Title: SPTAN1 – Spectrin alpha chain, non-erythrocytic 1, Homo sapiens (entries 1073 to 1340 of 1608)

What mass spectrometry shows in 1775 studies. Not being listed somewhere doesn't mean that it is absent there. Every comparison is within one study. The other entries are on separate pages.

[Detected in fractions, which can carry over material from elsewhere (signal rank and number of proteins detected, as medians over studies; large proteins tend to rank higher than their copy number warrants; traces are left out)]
• HCT116 cells, cytoplasm: rank 150 of 3200 (1 study)
• MDA-MB-231 cells, cell surface: rank 58 of 450 (1 study)
• induced pluripotent stem cells, culture medium: rank 110 of 1600 (1 study)
• brain white matter, myelin: rank 190 of 4600 (1 study)
• endothelial cells, soluble fraction: rank 64 of 530 (1 study)
• engineered vascular tissue, soluble extract: rank 250 of 8100 (1 study)
• Jurkat cells, SMA-resistant membranes: rank 110 of 1500 (1 study)
• dental pulp stem cells, culture medium: rank 140 of 2300 (1 study)
• pancreatic cancer cell lines, cell surface: rank 170 of 3600 (1 study)
• HT-29 cells, extracellular vesicles: rank 140 of 2300 (1 study)
• MDA-MB-231 cells, mitochondria: rank 130 of 2100 (1 study)
• HEK293T cells, microsomes: rank 230 of 6400 (1 study)
• prostate cancer cells, culture medium: rank 180 of 3600 (2 studies, 120 to 240)
• T47D cells, mitochondria: rank 140 of 2100 (1 study)
• NB-EBC1 cells, plasma membrane: rank 210 of 5000 (1 study)
• NGP cells, plasma membrane: rank 220 of 5500 (1 study)
• liver, RIPA-insoluble fraction: rank 120 of 1600 (1 study)
• hippocampus, extracellular matrix: rank 68 of 500 (1 study)
• bronchial epithelial cells, apical secretome: rank 70 of 500 (1 study)
• engineered vascular tissue, ECM-enriched extract (guanidine): rank 280 of 7800 (1 study)
• brain, extracellular matrix: rank 110 of 1200 (1 study)
• lung, soluble fraction: rank 150 of 2300 (1 study)
• neutrophils, cytosol: rank 130 of 1500 (1 study)
• A549 cells, early endosomes (Homo sapiens with Influenza A virus): rank 280 of 7400 (1 study)
• amniotic mesenchymal stem cells, culture medium: rank 100 of 970 (1 study)
• keratinocytes, culture medium: rank 130 of 1600 (1 study)
• HCT116 cells, nucleus: rank 180 of 3100 (4 studies, 14 to 300)
• aorta, heparin cation exchange peak: rank 140 of 1900 (1 study)
• ASC52telo cells, extracellular vesicles: rank 200 of 3700 (1 study)
• RPE1 cells, DNA-protein cross-links: rank 160 of 2200 (1 study)
• A549 cells, culture medium: rank 180 of 2900 (2 studies, 52 to 310)
• stem cells from human exfoliated deciduous teeth, culture medium: rank 160 of 2100 (1 study)
• podocytes, integrin adhesion complexes: rank 59 of 280 (1 study)
• bronchoalveolar lavage fluid, depleted of abundant proteins: rank 150 of 1700 (1 study)
• naive pluripotent stem cells, chromatin: rank 270 of 5600 (1 study)
• MIA PaCa-2 cells, soluble fraction: rank 160 of 2000 (1 study)
• cerebellum, extracellular matrix: rank 72 of 390 (1 study)
• U2OS cells, nucleus: rank 150 of 1600 (1 study)
• aorta, whole extract: rank 130 of 1200 (1 study)
• HCA2 fibroblasts, cytosol: rank 65 of 300 (1 study)
• Man-13 embryonic stem cells, culture medium: rank 180 of 2300 (1 study)
• bone marrow mesenchymal stem cells, culture medium: rank 110 of 870 (1 study)
• A549 cells, nucleus: rank 150 of 1500 (1 study)
• NLF cells, plasma membrane: rank 260 of 4300 (1 study)
• Capan-2 cells, culture medium: rank 95 of 560 (1 study)
• MIA PaCa-2 cells, culture medium: rank 200 of 2600 (2 studies, 160 to 250)
• HEK293T cells, lysosomes: rank 210 of 2700 (1 study)
• mesenchymal stem cells, culture medium: rank 130 of 950 (1 study)
• IMR-5 cells, plasma membrane: rank 280 of 4500 (1 study)
• brain microvascular endothelial cells, extracellular vesicles: rank 160 of 1500 (3 studies, 160 to 260)
• H3255 cells, culture medium: rank 120 of 840 (1 study)
• apoptotic bodies, extracellular vesicles: rank 200 of 2200 (1 study)
• prefrontal cortex, extracellular matrix: rank 79 of 350 (1 study)
• BLaER1 cells, chromatin: rank 290 of 4800 (1 study)
• cerebral organoids, extracellular vesicles: rank 160 of 1300 (1 study)
• CD4+ T cells, extracellular vesicles: rank 140 of 1000 (1 study)
• K562 cells, mitochondria: rank 250 of 3100 (1 study)
• HPDE H6c7 cells, culture medium: rank 100 of 510 (1 study)
• HEK293 cells, nucleoplasm: rank 270 of 3700 (2 studies, 270 to 280)
• HS-5 cells, culture medium: rank 200 of 1900 (1 study)
• HCT116 cells, membranes: rank 250 of 3100 (2 studies, 180 to 320)
• bone marrow mesenchymal stromal cells, culture medium: rank 200 of 1900 (1 study)
• LNCaP cells, extracellular vesicles: rank 290 of 3800 (1 study)
• J82 cells, extracellular matrix: rank 96 of 430 (1 study)
• K562 cells, lysosomes: rank 280 of 3700 (1 study)
• 16HBE14o- cells, extracellular vesicles: rank 160 of 1200 (1 study)
• ARPE-19 cells, early endosomes: rank 240 of 2600 (1 study)
• frontal cortex, sarkosyl-insoluble fraction: rank 180 of 1400 (2 studies, 1 to 360)
• RS4;11 cells, cell surface: rank 250 of 2600 (1 study)
• HEK293F cells, nucleus: rank 350 of 5100 (1 study)
• SK-N-AS cells, plasma membrane: rank 330 of 4400 (1 study)
• adipose-derived mesenchymal stromal cells, culture medium: rank 150 of 880 (3 studies, 120 to 790)
• HepG2 cells, culture medium: rank 170 of 1100 (1 study)
• HCT116 cells, culture medium: rank 260 of 2400 (2 studies, 210 to 300)
• MDA-MB-231 cells, nucleus: rank 350 of 4600 (1 study)
• HCC4011 cells, culture medium: rank 150 of 850 (1 study)
• neuroblastoma xenograft, plasma membrane: rank 350 of 4300 (1 study)
• breast cancer bone metastatic cells, Dact1 condensates: rank 180 of 1100 (1 study)
• brain microvascular endothelial cells, extracellular vesicles (Homo sapiens with Escherichia coli): rank 180 of 1200 (1 study)
• RKO cells, culture medium: rank 250 of 2200 (1 study)
• breast, extracellular matrix: rank 130 of 540 (1 study)
• fetal cortex cerebroids, insoluble extracellular matrix fraction: rank 280 of 2500 (1 study)
• HCC4006 cells, culture medium: rank 170 of 850 (1 study)
• SH-SY5Y cells, plasma membrane: rank 390 of 4600 (1 study)
• MT-2 cells, culture medium (Homo sapiens with human T-lymphotropic virus 1): rank 160 of 830 (1 study)
• NCCIT cells, membranes: rank 340 of 3400 (1 study)
• liver, microsomes: rank 360 of 3800 (1 study)
• hemodialysis filter membrane eluate, eluate: rank 190 of 1000 (1 study)
• LoVo cells, culture medium: rank 270 of 2100 (1 study)
• HIPEC cells, extracellular vesicles (Homo sapiens with Human betaherpesvirus 5): rank 290 of 2300 (1 study)
• LN-308 cells, culture medium: rank 200 of 1100 (1 study)
• cardiac progenitor cells, extracellular vesicles: rank 190 of 960 (2 studies, 130 to 240)
• REH cells, cell surface: rank 290 of 2300 (1 study)
• virions (Human betaherpesvirus 5 with Homo sapiens): rank 300 of 2300 (2 studies, 130 to 460)
• A3.01 cells, extracellular vesicles: rank 170 of 770 (1 study)
• substantia nigra, synaptosomes: rank 210 of 1100 (1 study)
• TOM-1 cells, cell surface: rank 310 of 2300 (1 study)
• HEK293T cells, culture medium: rank 260 of 1600 (1 study)
• HaCaT cells, culture medium: rank 230 of 1200 (2 studies, 200 to 260)
• fibroblasts, culture medium: rank 270 of 1700 (1 study)
• RPMI 8226 cells, cell surface: rank 340 of 2600 (2 studies, 120 to 560)
• MIA PaCa-2 cells, membranes: rank 320 of 2300 (1 study)
• vascular smooth muscle cells, extracellular vesicles: rank 330 of 2300 (2 studies, 72 to 580)
• mesenchymal stromal cells, extracellular vesicles: rank 320 of 2200 (1 study)
• UM-UC-3 cells, extracellular matrix: rank 180 of 650 (1 study)
• neutrophils, neutrophil extracellular traps: rank 180 of 640 (1 study)
• endothelial cell-pericyte junctions, cell-cell junctions: rank 180 of 630 (1 study)
• blood serum, depleted of abundant proteins: rank 240 of 1200 (1 study)
• substantia nigra, neuromelanin granules: rank 290 of 1800 (1 study)
• trophectoderm stem cells, extracellular vesicles: rank 330 of 2300 (1 study)
• SK-N-BE(2)-C cells, plasma membrane: rank 490 of 4900 (1 study)
• trophectoderm stem cells, cell surface: rank 220 of 1000 (1 study)
• MCF7 cells, nucleus: rank 220 of 980 (1 study)
• Kelly cells, plasma membrane: rank 410 of 3400 (1 study)
• endometrial tumor, extracellular vesicles: rank 220 of 900 (1 study)
• virions (Zaire ebolavirus with Homo sapiens): rank 420 of 3300 (1 study)
• HIPEC cells, extracellular vesicles: rank 350 of 2200 (1 study)
• foreskin fibroblasts, nucleus: rank 490 of 4500 (1 study)
• RL95-2 cells, extracellular vesicles: rank 280 of 1400 (1 study)
• L363 cells, cell surface: rank 410 of 3000 (1 study)
• MHCC97L cells, culture medium: rank 260 of 1100 (1 study)
• IMR-90 cells, insoluble fraction: rank 660 of 7300 (1 study)
• EBV B lymphoblastoid cells, cell surface: rank 410 of 2700 (1 study)
• BV-173 cells, cell surface: rank 400 of 2500 (1 study)
• MOLM-13 cells, mitochondria: rank 370 of 2100 (1 study)
• MDA-MB-231 cells, cytosol: rank 530 of 4200 (1 study)
• A431 cells, culture medium: rank 290 of 1100 (1 study)
• SEM cells, cell surface: rank 420 of 2400 (1 study)
• iPSC-derived cardiomyocytes, culture medium: rank 340 of 1500 (1 study)
• breast cancer cell lines, culture medium: rank 330 of 1500 (1 study)
• liver, RIPA-soluble fraction: rank 410 of 2200 (1 study)
• N/TERT keratinocytes, cell surface: rank 460 of 2800 (1 study)
• MRC-5 cells, membranes: rank 260 of 870 (1 study)
• coronary artery endothelial cells, nucleus: rank 310 of 1200 (1 study)
• AC16 cells, extracellular vesicles: rank 410 of 2000 (1 study)
• LoVo cells, extracellular vesicles: rank 410 of 2000 (1 study)
• MOLM-14 cells, extracellular vesicles: rank 490 of 2800 (1 study)
• PLB-985 cells, extracellular vesicles: rank 360 of 1500 (1 study)
• HEK293F cells, microsomes: rank 580 of 3500 (1 study)
• HEK293 cells, cytosol: rank 580 of 3500 (1 study)
• HCT116 cells, extracellular vesicles: rank 420 of 1800 (1 study)
• PNT2 cells, membranes: rank 550 of 3000 (1 study)
• lung, insoluble fraction: rank 370 of 1400 (1 study)
• skin, amyloid fibril extract: rank 430 of 1900 (1 study)
• A549 cells, late endosomes (Homo sapiens with Influenza A virus): rank 860 of 7200 (1 study)
• IMR-90 cells, soluble fraction: rank 860 of 7100 (1 study)
• BEL-1 cells, cell surface: rank 500 of 2300 (1 study)
• IMR-90 cells, lysosomes: rank 380 of 1300 (1 study)
• MDA-MB-231 cells, extracellular vesicles: rank 480 of 2000 (3 studies, 200 to 530)
• HEK293T cells, extracellular vesicles: rank 690 of 4200 (1 study)
• U937 cells, culture medium: rank 490 of 2100 (1 study)
• PLB-985 cells, extracellular vesicles (Homo sapiens with Aspergillus fumigatus): rank 440 of 1500 (1 study)
• HD-MB03 cells, nucleus: rank 560 of 2200 (1 study)
• K562 cells, NP-40-soluble fraction: rank 890 of 5400 (1 study)
• KOPN-8 cells, cell surface: rank 570 of 2100 (1 study)
• HCT116 cells, mitochondria: rank 640 of 2700 (1 study)
• SH-SY5Y cells, cell surface: rank 600 of 2300 (1 study)
• MCF10A cells, extracellular vesicles: rank 580 of 2100 (1 study)
• colorectal cancer organoids, culture medium: rank 780 of 3700 (1 study)
• HEK293T cells, mitochondria: rank 680 of 2700 (1 study)
• foreskin fibroblasts, cytoplasm: rank 1000 of 5900 (1 study)
• MDS-L cells, nucleus: rank 660 of 2400 (1 study)
• HEK293 cells, exported nanoparticle-condensate complexes: rank 680 of 2500 (1 study)
• ARPE-19 cells, late endosomes: rank 670 of 2400 (1 study)
• MM.1S cells, cell surface: rank 760 of 2900 (1 study)
• HEK293F cells, cytoplasm: rank 1200 of 5700 (1 study)
• LAPC-4 cells, extracellular vesicles: rank 1200 of 5600 (1 study)
• 16HBE14o- cells, microvesicles (Homo sapiens with Mycobacteroides abscessus): rank 1100 of 4500 (1 study)
• 16HBE14o- cells, microvesicles: rank 1100 of 3800 (1 study)

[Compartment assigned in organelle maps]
• nucleosol (UniProt gives cytoplasm and cytoskeleton): HCC827 cells, MCF7 cells, NCI-H322 cells

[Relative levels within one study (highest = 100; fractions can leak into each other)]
• biliary tract cancer cell lines 100, bone cancer cell lines 53, endometrium cancer cell lines 50, liver cancer cell lines 49, down to haematopoietic and lymphoid cancer cell lines 17
• HBMEC/ciB cells plasma membrane 100, hCMEC/D3 cells plasma membrane 92, HBMEC/ciB cells crude membranes 45, hCMEC/D3 cells crude membranes 44
• HCC70 cells 100, HCC1937 cells 88, SK-BR-3 cells 70, HCC1954 cells 68, down to BT-549 cells 54
• HCC1599 cells 100, HCC1937 cells 85, MDA-MB-468 cells 75, MDA-MB-231 cells 71, down to BT-549 cells 36
• hepatocytes 100, hepatic stellate cells 49, liver sinusoidal endothelial cells 36, Kupffer cells 17
• SUP-B15 cells cell surface 100, RS4;11 cells cell surface 51, REH cells cell surface 49, TOM-1 cells cell surface 40, down to KOPN-8 cells cell surface 14
• epidermis 100, dermis 67, subcutis 64, stratum corneum 14
• SD-1 cells 100, RS4;11 cells 87, Kasumi-1 cells 82, KG-1a cells 82, down to MV4-11 cells 1
• SH-4 cells 100, RPMI-7951 cells 89, A375 cells 83, SK-MEL-1 cells 79, down to SK-MEL-3 cells 38
• COG-LL-394h cells 100, MOLT-14 cells 98, COG-LL-402h cells 96, TMD5 cells 91, down to TANOUE cells 21
• SU.86.86 cells 100, TT cells 75, KYSE-270 cells 66, COR-L24 cells 48
• AsPC-1 cells 100, PL45 cells 52, Hs 766T cells 25, MIA PaCa-2 cells 14
• lung alveoli 100, mature scar 65, fibroblastic foci 43
• spinal cord 100, subplate 66, cerebellar white matter 56, cerebellar cortex 44, down to lateral ganglionic eminence 14
• Caco-2 cells membranes 100, PNT2 cells membranes 11, SK-BR-3 cells membranes 7
• fractions of trophectoderm stem cells: nanovesicles 100, whole 96, extracellular vesicles 38
• SK-N-AS cells 100, Jurkat cells 97, CAL-33 cells 68, HEK293T cells 37
• RPE1 cells 100, U2OS cells 68, HEK293T cells 39, HCT116 cells 33
• Huh7 cells 100, Hep3B cells 97, SNU-387 cells 47, SNU-182 cells 46, down to HLE cells 18
• Jurkat cells 100, SK-MEL-2 cells 84, NCI-H2030 cells 82, NCI-H1975 cells 79, down to K562 cells 8
• AsPC-1 cells 100, SW1990 cells 91, HPAC cells 83, Panc 10.05 cells 81, down to MIA PaCa-2 cells 33
• A549 cells 100, HepG2 cells 98, Jurkat cells 84, U2OS cells 48, down to K562 cells 5
• Huh7 cells 100, Hep3B cells 97, SNU-387 cells 47, SNU-182 cells 45, down to HLE cells 18
• GIN31 cells 100, astrocytes 47, GIN8 cells 21, GIN28 cells 14
• PANC-1 and stellate cell co-culture 100, PANC-1 cells 94, pancreatic stellate cells 43
• CaOV3 cells 100, SK-OV-3 cells 77, KURAMOCHI cells 66, NIH:OVCAR-3 cells 39, down to ES-2 cells 13
• fractions of neural stem cells: nucleus 100, whole 42, cytosol 37
• fractions of DiFi cells: non-vesicular fraction 100, heavy extracellular vesicles 64, extracellular vesicles 6
• NOMO-1 cells 100, K562 cells 51, MOLM-16 cells 41
• MDA-MB-231 cells 100, MCF10A cells 66, BT-549 cells 23
• fractions of HEK293T cells: whole 100, microsomes 56, REEP5-positive ER membrane vesicles 51
• fractions of HEK293T cells: whole 100, SEC61b-positive ER membrane vesicles 70, microsomes 51
• fractions of aorta: anion exchange early peak 100, anion exchange late peak 56, whole extract 21
• fractions of aorta: anion exchange late peak 100, whole extract 51, heparin cation exchange peak 29
• fractions of MDA-MB-231 cells: large extracellular vesicles 100, blebbisomes 69, motile vesicles 66, small extracellular vesicles 19

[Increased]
• Entamoeba histolytica infection vs uninfected [3D intestinal tissue model of human colon]: 3-fold (n=3)
• osteogenic induction for 14 days vs growth medium (day 0), mock control cells [human ASC/TERT1 adipose-derived mesenchymal stem cells carrying an empty vector]: 2.3-fold (n=3)
• osteogenic induction for 14 days vs growth medium (day 0), control shRNA cells [human ASC/TERT1 adipose-derived mesenchymal stem cells carrying a control shRNA vector]: 1.7-fold (n=3)
• day 70 vs day 0 of differentiation [human cerebral organoids derived from stem cells]: 1.6-fold (n=4)
• day 120 vs day 0 of differentiation [human cerebral organoids derived from stem cells]: 1.7-fold (n=4)
• subarachnoid hemorrhage vs control [cerebrospinal fluid from human patients]: 2.1-fold (n=4)
• cortical organoids (IDMA medium) vs undifferentiated iPSCs [10-week cortical organoids differentiated from human induced pluripotent stem cells vs human induced pluripotent stem cells (UCLiOO017-A-1 line)]: 2-fold (n=3)
• cortical organoids (BrainPhys medium) vs undifferentiated iPSCs [10-week cortical organoids differentiated from human induced pluripotent stem cells vs human induced pluripotent stem cells (UCLiOO017-A-1 line)]: 1.6-fold (n=3)
• P2 + P5 peptides vs untreated [secreted proteins in serum-free culture supernatant of primary human dermal fibroblasts]: quantified only in P2+P5 peptides (n=3)
• 14 days of differentiation (PBS) vs undifferentiated [human neural stem cells differentiated in culture for 14 days vs human neural stem cells in culture]: 1.8-fold (n=3)
• 60 days of differentiation vs undifferentiated stem cells [human neocortex-derived neuroepithelial stem cell cultures]: 1.8-fold (n=3)
• 90 days of differentiation vs undifferentiated stem cells [human neocortex-derived neuroepithelial stem cell cultures]: 1.9-fold (n=3)
• 120 days of differentiation vs undifferentiated stem cells [human neocortex-derived neuroepithelial stem cell cultures]: 2.1-fold (n=2)
• embryoid body differentiation vs undifferentiated stem cells [embryoid bodies differentiated from human HS980 embryonic stem cells vs human HS980 embryonic stem cells]: 1.3-fold (n=3)
• Barrett's esophagus vs normal esophagus [esophageal biopsies from humans]: 2.4-fold (n=5)
• TM9SF2 knockdown vs non-targeting shRNA control [human H460 lung cancer cells]: 1.8-fold (n=3)
• HNF4A DNA-binding domain deletion vs wild type, at day 9 [hepatic progenitor cells (day 9 of differentiation) derived from human embryonic stem cells]: 1.8-fold (n=4)
• HNF4A SUMO consensus motif mutant (K365R, D367A) vs wild type, at day 9 [hepatic progenitor cells (day 9 of differentiation) derived from human embryonic stem cells]: 1.9-fold (n=4)
• venetoclax-azacitidine resistant subline vs parental [human HL-60 acute myeloid leukemia cells]: 2.7-fold (n=4)
• induced hepatocytes vs iPSCs, both control [induced hepatocytes differentiated from human iPSCs in culture vs human induced pluripotent stem cells]: 2.8-fold (n=5)
• Ngn2-induced neurons (18 days) vs hiPSCs [human hiPSC-derived Ngn2-induced neurons vs human hiPSCs]: 1.9-fold (n=2)
• day 1 vs day 0 of neuronal differentiation [H9 human embryonic stem cells differentiating into induced neurons by NGN2 induction]: 1.6-fold (n=2)
• day 2 vs day 0 of neuronal differentiation [H9 human embryonic stem cells differentiating into induced neurons by NGN2 induction]: 1.8-fold (n=2)
• day 4 vs day 0 of neuronal differentiation [H9 human embryonic stem cells differentiating into induced neurons by NGN2 induction]: 1.8-fold (n=2)
• day 6 vs day 0 of neuronal differentiation [H9 human embryonic stem cells differentiating into induced neurons by NGN2 induction]: 1.6-fold (n=2); this study has 3 more such comparisons
• 9 days of differentiation vs undifferentiated iPSCs [human iPSC-derived NGN2-induced glial-free excitatory neurons (igNeurons) differentiated from iPSCs]: 1.8-fold (n=3)
• day 40 neurons vs undifferentiated iPSCs [human iPSC-derived NGN2-induced glial-free excitatory neurons (igNeurons) differentiated from iPSCs]: 5-fold (n=3)
• day 60 vs day 5 of maturation, wild type [human iPSC-derived cardiomyocytes]: 2.8-fold (n=3)
• day 60 vs day 5 of maturation, cTnC D65A mutant [human iPSC-derived cardiomyocytes]: 4.9-fold (n=3)
• day 17 of differentiation vs day 0 [human induced pluripotent stem cells differentiated into keratinocytes in culture]: 1.8-fold (n=5)
• day 7 of neuronal differentiation vs undifferentiated iPSCs [human KOLF2.1J iPSCs differentiated into neurons in culture]: 1.8-fold (n=5)
• day 10 of neuronal differentiation vs undifferentiated iPSCs [human KOLF2.1J iPSCs differentiated into neurons in culture]: 2.2-fold (n=5)
• day 14 of neuronal differentiation vs undifferentiated iPSCs [human KOLF2.1J iPSCs differentiated into neurons in culture]: 2.1-fold (n=5)
• day 21 of neuronal differentiation vs undifferentiated iPSCs [human KOLF2.1J iPSCs differentiated into neurons in culture]: 2.4-fold (n=5)
• day 28 of neuronal differentiation vs undifferentiated iPSCs [human KOLF2.1J iPSCs differentiated into neurons in culture]: 3.4-fold (n=5)
• day 5 vs day 0 of doxycycline-induced NGN3 differentiation [human NGN3-inducible iPSC-derived neurons (NGN3m line) differentiated in culture]: 1.7-fold (n=3)
• day 5 vs day 3 of doxycycline-induced NGN3 differentiation [human NGN3-inducible iPSC-derived neurons (NGN3m line) differentiated in culture]: 1.7-fold (n=3)
• day 13 of differentiation vs day 0 iPSCs [human Ff-I01 iPSCs differentiated into hepatocyte-like cells in 2D culture]: 1.4-fold (n=3)
• day 17 of differentiation vs day 0 iPSCs [human Ff-I01 iPSCs differentiated into hepatocyte-like cells in 2D culture]: 2.7-fold (n=2)
• day 21 of differentiation vs day 0 iPSCs [human Ff-I01 iPSCs differentiated into hepatocyte-like cells in 2D culture]: 2.5-fold (n=3)
• PMA vs untreated, in SNORD127-inactivated cells [human K562 cells with SNORD127 gene inactivated]: 18-fold (n=3)
• PMA vs untreated, in SNORD98-inactivated cells [human K562 cells with SNORD98 gene inactivated]: 12-fold (n=4)
• PMA vs untreated, in SNORD91A-inactivated cells [human K562 cells with SNORD91A gene inactivated]: 5.4-fold (n=4)
• HSP90beta knockout vs empty vector [human K562 cells]: 1.6-fold (n=5)
• LIN28A overexpression vs empty vector [human K562 cells stably transduced with a lentiviral vector]: 1.4-fold (n=3)
• differentiation day 3 (72 h) vs proliferating myoblasts (day -1) [immortalized human KM155C25 skeletal muscle satellite cells]: 1.3-fold (n=3)
• differentiation day 4 (96 h) vs proliferating myoblasts (day -1) [immortalized human KM155C25 skeletal muscle satellite cells]: 1.3-fold (n=3)
• day 15 of differentiation vs day 0, wild type [human LUHMES cells differentiated towards neurons in culture]: 3.7-fold (n=3)
• palbociclib (7 days) vs DMSO, in serum-containing medium [human MDA-MB-231 breast cancer cells]: 1.6-fold (n=2)
• palbociclib (7 days) vs DMSO, serum-free medium for the last 24 h [human MDA-MB-231 breast cancer cells]: 1.5-fold (n=3)
• palbociclib (7 days) vs DMSO [serum-free culture medium of human MDA-MB-231 breast cancer cells]: 1.6-fold (n=3)
• MDA-MB-231 triple-negative breast cancer cells vs non-tumorigenic MCF-10A cells [human MDA-MB-231 breast cancer cells vs human MCF-10A breast epithelial cells]: 1.5-fold (n=9)
• radioresistant vs parental (radiosensitive) [human MDA-MB-231 triple-negative breast cancer cells]: 1.6-fold (n=3)
• PMA (96 h) vs untreated [human MO3.13 oligodendroglial cell line]: 1.7-fold (n=3)
• PMA vs untreated [human MO3.13 oligodendroglial cell line]: 1.6-fold (n=3)
• CAF-induced MDSC vs immature dendritic cells [monocyte-derived myeloid cells from healthy human blood donors]: 2.1-fold (n=3)
• neural progenitor cells vs pluripotent stem cells [neural progenitor cells differentiated from human induced pluripotent stem cells vs human induced pluripotent stem cells]: 1.6-fold (n=6)
• 3D neurosphere culture vs 2D monolayer culture [iPSC-derived neural stem cells from human donors]: 1.5-fold (n=5)
• day 59 duct-like organoids vs day 13 pancreatic progenitors [pancreatic cells differentiated in vitro from human embryonic stem cell line HUES8]: 1.5-fold (n=3)
• hypoxia (1% O2, 24 h) vs normoxia (20% O2, 24 h) [primary proximal tubular epithelial cells cultured from human kidney]: 1.5-fold (n=3)
• day 3 vs day 0 of neuronal induction, 2D culture [human ReNcell neural stem cells differentiated into neurons]: 1.6-fold (n=2)
• day 8 vs day 0 of neuronal induction, 2D culture [human ReNcell neural stem cells differentiated into neurons]: 2.3-fold (n=2)
• day 18 vs day 0 of neuronal induction, 2D culture [human ReNcell neural stem cells differentiated into neurons]: 2.2-fold (n=2)